**Cricetulus griseus I79_000951, NADPH:adrenodoxin oxidoreductase, mitochondrial**

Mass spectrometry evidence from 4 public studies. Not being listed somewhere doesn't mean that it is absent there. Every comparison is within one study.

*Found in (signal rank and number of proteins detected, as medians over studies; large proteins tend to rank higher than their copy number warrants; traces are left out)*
- CHO-K1 cells	#1400 of 4400 (3 studies, 1300 to 1600)
- CHO-K1GS cells	#1500 of 4700 (1 study)

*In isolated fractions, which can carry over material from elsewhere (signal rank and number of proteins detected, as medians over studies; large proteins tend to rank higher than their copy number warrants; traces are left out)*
- CHO cells, subcellular fractions pooled	#760 of 4600 (1 study)